## Macaca fascicularis Active breakpoint cluster region-related protein (ABR) [A0A2K5VN95]

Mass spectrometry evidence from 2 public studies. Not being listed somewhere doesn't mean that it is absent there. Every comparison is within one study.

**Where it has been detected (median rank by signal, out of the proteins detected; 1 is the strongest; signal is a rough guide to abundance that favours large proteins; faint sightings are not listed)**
- cerebral cortex [no. 840 of 5300 (1 study)]
- spinal cord [no. 1000 of 5200 (1 study)]

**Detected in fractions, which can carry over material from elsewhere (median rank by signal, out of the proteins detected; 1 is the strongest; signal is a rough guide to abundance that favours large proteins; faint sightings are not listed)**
- cerebral cortex, synaptosomes [no. 990 of 7900 (1 study)]